**LOC100807083 (Glucosidase 2 subunit beta) in Glycine max**

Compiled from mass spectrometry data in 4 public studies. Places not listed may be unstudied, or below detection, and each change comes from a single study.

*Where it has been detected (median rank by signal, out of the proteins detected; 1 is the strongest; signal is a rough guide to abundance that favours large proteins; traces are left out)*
• tempeh (microbial community with Glycine max): rank 550 of 1100 (1 study)
• root: rank 1300 of 5500 (1 study)
• alternative protein food: rank 1900 of 4300 (1 study)
• seed: rank 2100 of 3500 (1 study)